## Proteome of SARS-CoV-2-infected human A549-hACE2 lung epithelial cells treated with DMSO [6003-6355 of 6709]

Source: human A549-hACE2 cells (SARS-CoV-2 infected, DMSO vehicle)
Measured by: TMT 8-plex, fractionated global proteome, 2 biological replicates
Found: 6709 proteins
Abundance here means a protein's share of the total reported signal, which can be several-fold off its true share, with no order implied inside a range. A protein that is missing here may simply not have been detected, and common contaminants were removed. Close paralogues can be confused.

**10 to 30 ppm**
Actin-related protein 8 (ACTR8); Centromere protein N (CENPN); Claudin-1 (CLDN1); Death domain-containing protein CRADD (CRADD); G-protein coupled receptor family C group 5 member B (GPRC5B); Hyccin (HYCC1); Interferon-induced protein with tetratricopeptide repeats 3 (IFIT3); KAT8 regulatory NSL complex subunit 3 (KANSL3); Major facilitator superfamily domain-containing protein 10 (MFSD10); Protein-L-isoaspartate O-methyltransferase domain-containing protein 1 (PCMTD1); Regulator of MON1-CCZ1 complex (RMC1); Natural resistance-associated macrophage protein 2 (SLC11A2); Transmembrane protein 131 (TMEM131).

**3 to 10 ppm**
PRA1 family protein (A6NM71); ATP-binding cassette sub-family D member 1 (ABCD1); Monoacylglycerol lipase ABHD6 (ABHD6); Beta-actin-like protein 2 (ACTBL2); tRNA-specific adenosine deaminase 1 (ADAT1); AarF domain-containing protein kinase 1 (ADCK1); Adenylate cyclase type 6 (ADCY6); Latrophilin-3 (ADGRL3); Actin filament-associated protein 1-like 2 (AFAP1L2); Arf-GAP with GTPase, ANK repeat and PH domain-containing protein 3 (AGAP3); 1-acyl-sn-glycerol-3-phosphate acyltransferase alpha (AGPAT1); AFG2-interacting ribosome maturation factor (AIRIM).
S-adenosylmethionine decarboxylase proenzyme (AMD1); Angiomotin-like protein 2 (AMOTL2); Angiogenin (ANG); Protein angel homolog 2 (ANGEL2); ANKHD1-EIF4EBP3 readthrough (ANKHD1-EIF4EBP3); Ankyrin repeat domain-containing protein 10 (ANKRD10); Ankyrin repeat domain-containing protein 13A (ANKRD13A); Ankyrin repeat and SAM domain-containing protein 4B (ANKS4B); Adenine nucleotide translocase lysine N-methyltransferase (ANTKMT); AP-1 complex subunit sigma-2 (AP1S2); AP-1 complex subunit sigma-3 (AP1S3); Brefeldin A-inhibited guanine nucleotide-exchange protein 3 (ARFGEF3).
Rho guanine nucleotide exchange factor 40 (ARHGEF40); Arylsulfatase D (ARSD); Histone chaperone ASF1A (ASF1A); Activating transcription factor 7-interacting protein 1 (ATF7IP); Cysteine protease ATG4C (ATG4C); Sodium/potassium-transporting ATPase subunit alpha-3 (ATP1A3); Probable phospholipid-transporting ATPase IIA (ATP9A); Aurora kinase B (AURKB); Tyrosine-protein kinase receptor UFO (AXL); 5-azacytidine-induced protein 2 (AZI2); Beta-1,4-galactosyltransferase 7 (B4GALT7); BAR/IMD domain-containing adapter protein 2 (BAIAP2).
BBSome complex member BBS4 (BBS4); Breast cancer anti-estrogen resistance protein 3 (BCAR3); B-cell CLL/lymphoma 7 protein family member B (BCL7B/BCL7A); Baculoviral IAP repeat-containing protein 5 (BIRC5); Serine/threonine-protein kinase B-raf (BRAF); BTB/POZ domain-containing protein 1 (BTBD1); BUD13 homolog (BUD13); Protein C19orf12 (C19orf12); Protein C1orf43 (C1orf43); Uncharacterized protein C2orf72 (C2orf72); Protein C3orf33 (C3orf33); C4b-binding protein beta chain (C4BPB).
Bombesin receptor-activated protein C6orf89 (C6orf89); Calcium/calmodulin-dependent protein kinase kinase 2 (CAMKK2); Calmodulin-lysine N-methyltransferase (CAMKMT); Calmodulin-regulated spectrin-associated protein 3 (CAMSAP3); Coiled-coil domain-containing protein 102A (CCDC102A); Coiled-coil domain-containing protein 117 (CCDC117); Coiled-coil domain-containing protein 77 (CCDC77); CCN family member 2 (CCN2); Cyclin-C (CCNC); Cyclin-L1 (CCNL1); Serine-rich coiled-coil domain-containing protein 2 (CCSER2); Cdc42 effector protein 1 (CDC42EP1).
Cyclin-dependent kinase inhibitor 3 (CDKN3); CCAAT/enhancer-binding protein delta (CEBPD); Centrosomal protein of 112 kDa (CEP112); Centrosomal protein of 192 kDa (CEP192); Chromodomain-helicase-DNA-binding protein 6 (CHD6); Rab proteins geranylgeranyltransferase component A 2 (CHML); Cholinephosphotransferase 1 (CHPT1); Carbohydrate sulfotransferase 14 (CHST14); Protein farnesyltransferase subunit beta (CHURC1-FNTB); Cip1-interacting zinc finger protein (CIZ1); Creatine kinase B-type (CKB); Battenin (CLN3).
Clusterin-associated protein 1 (CLUAP1); CKLF-like MARVEL transmembrane domain-containing protein 6 (CMTM6); Cytochrome c oxidase assembly factor 5 (COA5); Collagen alpha-2(IV) chain (COL4A2); E3 ubiquitin-protein ligase COP1 (COP1); Cytochrome c oxidase subunit 6A1, mitochondrial (COX6A1); Ceramide-1-phosphate transfer protein (CPTP); CREB-regulated transcription coactivator 2 (CRTC2); CREB-regulated transcription coactivator 3 (CRTC3); Cystatin-SN (CST1/CST4); Cathepsin S (CTSS); Cullin-7 (CUL7).
Cytochrome b-245 chaperone 1 (CYBC1); Cytoplasmic FMR1-interacting protein 2 (CYFIP2); Disabled homolog 2-interacting protein (DAB2IP); Doublecortin domain-containing protein 2 (DCDC2); Epithelial discoidin domain-containing receptor 1 (DDR1); Probable ATP-dependent RNA helicase DDX60 (DDX60); Diacylglycerol O-acyltransferase 1 (DGAT1); Microprocessor complex subunit DGCR8 (DGCR8); D-glutamate cyclase, mitochondrial (DGLUCY); Dehydrodolichyl diphosphate synthase complex subunit DHDDS (DHDDS); Divergent protein kinase domain 1A (DIPK1A); Dedicator of cytokinesis protein 10 (DOCK10).
Protein DOP1B (DOP1B); tRNA-dihydrouridine(16/17) synthase [NAD(P)(+)]-like (DUS1L); RNA/RNP complex-1-interacting phosphatase (DUSP11); Segment polarity protein dishevelled homolog DVL-1 (DVL1/DVL1P1); Cytoplasmic dynein 2 heavy chain 1 (DYNC2H1); Cytoplasmic dynein 2 light intermediate chain 1 (DYNC2LI1); Epidermal growth factor-like protein 7 (EGFL7); EP300-interacting inhibitor of differentiation 2 (EID2); Zinc phosphodiesterase ELAC protein 1 (ELAC1); Elongator complex protein 6 (ELP6); Cytosolic endo-beta-N-acetylglucosaminidase (ENGASE); Chimeric ERCC6-PGBD3 protein (ERCC6).
ERBB receptor feedback inhibitor 1 (ERRFI1); Ecotropic viral integration site 5 protein homolog (EVI5/EVI5L); Protein FAM32A (FAM32A); Protein FAM83G (FAM83G); Protein FAM89A (FAM89A); F-box/WD repeat-containing protein 11 (FBXW11); F-box/WD repeat-containing protein 8 (FBXW8); F-BAR and double SH3 domains protein 2 (FCHSD2); Fibroblast growth factor-binding protein 1 (FGFBP1); FIGNL1-interacting regulator of recombination and mitosis (FIRRM); Folliculin (FLCN); Forkhead box protein J3 (FOXJ3).
Glucose-6-phosphatase 3 (G6PC3); Galactocerebrosidase (GALC); Granule associated Rac and RHOG effector protein 1 (GARRE1); Guanylate-binding protein 2 (GBP2); GPALPP motifs-containing protein 1 (GPALPP1); G-protein coupled receptor-associated sorting protein 2 (GPRASP2); Alanine aminotransferase 2 (GPT2); Transcription factor IIIA (GTF3A); Putative GTP-binding protein 6 (GTPBP6); GTP-binding protein 8 (GTPBP8); Methyltransferase HEMK2 (HEMK2); Homocysteine-responsive endoplasmic reticulum-resident ubiquitin-like domain member 1 protein (HERPUD1).
Holliday junction recognition protein (HJURP); HMG domain-containing protein 4 (HMGXB4); HSPB1-associated protein 1 (HSPBAP1); DNA-binding protein inhibitor ID-1 (ID1); Interferon-related developmental regulator 2 (IFRD2); Intraflagellar transport protein 140 homolog (IFT140); Intraflagellar transport protein 20 homolog (IFT20); Intraflagellar transport protein 43 homolog (IFT43); Intraflagellar transport protein 56 (IFT56); Protein IMPACT (IMPACT); Insulin receptor (INSR); IQ motif and SEC7 domain-containing protein 1 (IQSEC1).
Interferon-stimulated 20 kDa exonuclease-like 2 (ISG20L2); T-cell immunomodulatory protein (ITFG1); Integral membrane protein 2C (ITM2C); Probable JmjC domain-containing histone demethylation protein 2C (JMJD1C); Junction-mediating and -regulatory protein (JMY); Transcription factor JunB (JUNB); KAT8 regulatory NSL complex subunit 2 (KANSL2); Lysine-specific demethylase 5B (KDM5B); Lysine-specific demethylase 6A (KDM6A); Kinesin-associated protein 3 (KIFAP3); EKC/KEOPS complex subunit LAGE3 (LAGE3); Ragulator complex protein LAMTOR4 (LAMTOR4).
La-related protein 6 (LARP6); Low density lipoprotein receptor adapter protein 1 (LDLRAP1); Legumain (LGMN); Protein lin-7 homolog A (LIN7A); Phosphatidate phosphatase LPIN3 (LPIN3); Leucine-rich repeat and calponin homology domain-containing protein 4 (LRCH4); Latent-transforming growth factor beta-binding protein 1 (LTBP1); ADP-ribose glycohydrolase MACROD1 (MACROD1); Membrane-associated guanylate kinase, WW and PDZ domain-containing protein 1 (MAGI1); Mitochondrial assembly of ribosomal large subunit protein 1 (MALSU1); Mitogen-activated protein kinase 7 (MAPK7); MAU2 chromatid cohesion factor homolog (MAU2).
Metallo-beta-lactamase domain-containing protein 1 (MBLAC1); Colorectal mutant cancer protein (MCC); Induced myeloid leukemia cell differentiation protein Mcl-1 (MCL1); Magnesium-dependent phosphatase 1 (MDP1); Mediator of RNA polymerase II transcription subunit 13 (MED13/MED13L); Maternal embryonic leucine zipper kinase (MELK); Mesoderm-specific transcript homolog protein (MEST); Malignant fibrous histiocytoma-amplified sequence 1 (MFHAS1); Ubiquitin carboxyl-terminal hydrolase MINDY-3 (MINDY3); MIT domain-containing protein 1 (MITD1); Protein MMS22-like (MMS22L); MOB-like protein phocein (MOB4).
Small ribosomal subunit protein bS18m (MRPS18C); Methionine-R-sulfoxide reductase B2, mitochondrial (MSRB2); NADH-ubiquinone oxidoreductase chain 5 (MT-ND5); Mitochondrial amidoxime-reducing component 1 (MTARC1); Microtubule cross-linking factor 2 (MTCL2); Transcription termination factor 1, mitochondrial (MTERF1); Phosphatidylinositol-3,5-bisphosphate 3-phosphatase MTMR14 (MTMR14); 5-taurinomethyluridine-[tRNA] synthase subunit MTO1, mitochondrial (MTO1); Methionine synthase reductase (MTRR); Multivesicular body subunit 12A (MVB12A); Myosin-1 (MYH1/MYH2); NGFI-A-binding protein 2 (NAB2/NAB1).
SOSS complex subunit B1 (NABP2/NABP1); H/ACA ribonucleoprotein complex non-core subunit NAF1 (NAF1); Alpha-N-acetylgalactosaminidase (NAGA); Nuclear receptor coactivator 6 (NCOA6); Serine/threonine-protein kinase Nek4 (NEK4); Nuclear factor of activated T-cells, cytoplasmic 3 (NFATC3); NF-kappa-B inhibitor alpha (NFKBIA); NK-tumor recognition protein (NKTR); Nuclear receptor subfamily 2 group F member 6 (NR2F6); Nuclear exosome regulator NRDE2 (NRDE2); Protein N-terminal asparagine amidohydrolase (NTAN1); Centriole and centriolar satellite protein OFD1 (OFD1).
Oligophrenin-1 (OPHN1); PPP2R1A-PPP2R2A-interacting phosphatase regulator 1 (PABIR1); PABIR family member 2 (PABIR2); PAN2-PAN3 deadenylation complex subunit PAN3 (PAN3); Pantothenate kinase 3 (PANK3); Probable proline--tRNA ligase, mitochondrial (PARS2); Proprotein convertase subtilisin/kexin type 9 (PCSK9); Phosphatidylinositol 4-kinase type 2-beta (PI4K2B); GPI ethanolamine phosphate transferase 2, catalytic subunit (PIGG); Phosphatidylinositol 4,5-bisphosphate 3-kinase catalytic subunit alpha isoform (PIK3CA); Phosphatidylinositol 4,5-bisphosphate 3-kinase catalytic subunit beta isoform (PIK3CB); 1-phosphatidylinositol 3-phosphate 5-kinase (PIKFYVE).
Type 2 phosphatidylinositol 4,5-bisphosphate 4-phosphatase (PIP4P2); 1-phosphatidylinositol 4,5-bisphosphate phosphodiesterase delta-1 (PLCD1); Phospholipid phosphatase 1 (PLPP1); Phospholipid phosphatase 3 (PLPP3); Probable thioesterase PNKD (PNKD); DNA polymerase epsilon subunit 2 (POLE2); DNA-directed RNA polymerases I, II, and III subunit RPABC4 (POLR2K); Serine/threonine-protein phosphatase 2B catalytic subunit gamma isoform (PPP3CC); 5'-AMP-activated protein kinase subunit beta-2 (PRKAB2); cAMP-dependent protein kinase type II-beta regulatory subunit (PRKAR2B); Proline-rich protein 3 (PRR3); Putative pituitary tumor-transforming gene 3 protein (PTTG3P/PTTG1/PTTG2).
Pseudouridylate synthase PUS7L (PUS7L); Ras-related protein Rab-43 (RAB43); Arginine-glutamic acid dipeptide repeats protein (RERE); Rhomboid domain-containing protein 3 (RHBDD3); Inactive rhomboid protein 2 (RHBDF2); Antiviral innate immune response receptor RIG-I (RIGI); Beta-citrylglutamate synthase B (RIMKLB); E3 ubiquitin-protein ligase RNF185 (RNF185); E3 ubiquitin-protein ligase RNF5 (RNF5); RNA polymerase II-associated protein 1 (RPAP1); Ribosomal protein S6 kinase beta-2 (RPS6KB2); Ras-responsive element-binding protein 1 (RREB1).
RUN and FYVE domain-containing protein 2 (RUFY2); Sterile alpha motif domain-containing protein 1 (SAMD1); Sterile alpha motif domain-containing protein 9 (SAMD9); Store-operated calcium entry-associated regulatory factor (SARAF); Sterol regulatory element-binding protein cleavage-activating protein (SCAP); Sec1 family domain-containing protein 2 (SCFD2); Succinate dehydrogenase assembly factor 4, mitochondrial (SDHAF4); SEC14-like protein 2 (SEC14L2); Seizure 6-like protein 2 (SEZ6L2); Swi5-dependent recombination DNA repair protein 1 homolog (SFR1); Epsilon-sarcoglycan (SGCE); N-sulphoglucosamine sulphohydrolase (SGSH).
Sigma non-opioid intracellular receptor 1 (SIGMAR1); SIN3-HDAC complex-associated factor (SINHCAF); Signal-induced proliferation-associated 1-like protein 1 (SIPA1L1); Histone RNA hairpin-binding protein (SLBP); Monocarboxylate transporter 5 (SLC16A4); Mitochondrial outer membrane protein SLC25A46 (SLC25A46); Long-chain fatty acid transport protein 1 (SLC27A1); Proton-coupled zinc antiporter SLC30A9, mitochondrial (SLC30A9); Sodium-dependent multivitamin transporter (SLC5A6); High affinity cationic amino acid transporter 1 (SLC7A1); Probable RNA polymerase II nuclear localization protein SLC7A6OS (SLC7A6OS); Sodium/hydrogen exchanger 1 (SLC9A1).
E3 ubiquitin-protein ligase SMURF1 (SMURF1/SMURF2); N-lysine methyltransferase SMYD2 (SMYD2); Synaptosomal-associated protein 47 (SNAP47); Alpha-synuclein (SNCA); Sorting nexin-11 (SNX11); Transcription factor Sp2 (SP2); Protein Spindly (SPDL1); Protein spinster homolog 1 (SPNS1); Osteopontin (SPP1); Serine/arginine-rich splicing factor 8 (SRSF8); START domain-containing protein 10 (STARD10); STEAP1 protein (STEAP1).
Serine/threonine-protein kinase 35 (STK35/PDIK1L); Serine/threonine-protein kinase 38-like (STK38L); Transcription initiation protein SPT3 homolog (SUPT3H); Synaptotagmin-13 (SYT13); Transcriptional adapter 2-beta (TADA2B); TAF5-like RNA polymerase II p300/CBP-associated factor-associated factor 65 kDa subunit 5L (TAF5L); Transcription initiation factor TFIID subunit 8 (TAF8); Transport and Golgi organization protein 6 homolog (TANGO6); Transmembrane anterior posterior transformation protein 1 homolog (TAPT1); Threonine--tRNA ligase 2, cytoplasmic (TARS3); TBC1 domain family member 20 (TBC1D20); TBC1 domain family member 7 (TBC1D7).
Tubulin-specific chaperone cofactor E-like protein (TBCEL); T-box transcription factor TBX18 (TBX18); Teneurin-3 (TENM3); Thrombospondin-1 (THBS1); TLC domain-containing protein 1 (TLCD1); TM2 domain-containing protein 3 (TM2D3); Transmembrane protein 132A (TMEM132A); Transmembrane protein 256 (TMEM256); Transmembrane protein 41A (TMEM41A); Mechanosensitive cation channel TMEM63B (TMEM63B); Transmembrane protein 70, mitochondrial (TMEM70); Thioredoxin-related transmembrane protein 4 (TMX4).
Tumor necrosis factor receptor superfamily member 10D (TNFRSF10D); Two pore channel protein 1 (TPCN1); E3 ubiquitin-protein ligase TRIM13 (TRIM13); Tripartite motif-containing protein 2 (TRIM2); Triple QxxK/R motif-containing protein (TRIQK); Hamartin (TSC1); TSC22 domain family protein 4 (TSC22D4); Tetratricopeptide repeat protein 8 (TTC8); Tuftelin (TUFT1); Tumor suppressor candidate gene 1 protein (TUSC1); Golgi apparatus membrane protein TVP23 homolog B (TVP23B/TVP23C); Thioredoxin reductase 3 (TXNRD3).
UBA-like domain-containing protein 1 (UBALD1); UbiA prenyltransferase domain-containing protein 1 (UBIAD1); Ceramide glucosyltransferase (UGCG); Serine/threonine-protein kinase ULK1 (ULK1/ULK2); Netrin receptor UNC5D (UNC5D); Protein unc-93 homolog B1 (UNC93B1); Upstream stimulatory factor 2 (USF2); Ubiquitin carboxyl-terminal hydrolase 33 (USP33); Ubiquitin carboxyl-terminal hydrolase 4 (USP4); WD repeat domain phosphoinositide-interacting protein 3 (WDR45B); GATOR2 complex protein WDR59 (WDR59); WD repeat-containing protein 7 (WDR7).
Serine/threonine-protein kinase WNK2 (WNK2); Protein Wnt-7b (WNT7B); Zinc finger and BTB domain-containing protein 11 (ZBTB11); Zinc finger CCHC domain-containing protein 17 (ZCCHC17); AN1-type zinc finger protein 3 (ZFAND3); mRNA decay activator protein ZFP36L1 (ZFP36L1); Zinc finger FYVE domain-containing protein 9 (ZFYVE9); Zinc finger CCCH-type with G patch domain-containing protein (ZGPAT); Zinc fingers and homeoboxes protein 1 (ZHX1); Zinc finger protein 219 (ZNF219); Zinc finger protein 24 (ZNF24); Zinc finger protein 593 (ZNF593).
Zinc finger protein 629 (ZNF629); Zinc finger protein 644 (ZNF644); Zinc finger protein 768 (ZNF768); Zinc finger SWIM domain-containing protein 8 (ZSWIM8).